**Chlamydomonas reinhardtii CHLRE_14g617900v5 (Uncharacterized protein)**

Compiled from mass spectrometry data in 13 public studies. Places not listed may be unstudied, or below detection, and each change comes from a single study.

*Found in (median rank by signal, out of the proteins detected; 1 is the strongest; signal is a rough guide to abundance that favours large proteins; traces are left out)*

  cultured cells  rank 360 of 2600 (11 studies, middle half 310 to 560)

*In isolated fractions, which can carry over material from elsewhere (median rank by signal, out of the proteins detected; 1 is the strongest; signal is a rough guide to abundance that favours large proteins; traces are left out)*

  cultured cells, nucleus  rank 84 of 460 (1 study)
  cultured cells, thylakoids  rank 320 of 2200 (1 study)

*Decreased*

  Chlamydomonas reinhardtii CC-4349 cells grown photoautotrophically | very low CO2 (24 h) vs high CO2, in CP12 deletion mutant | 2× (n=6)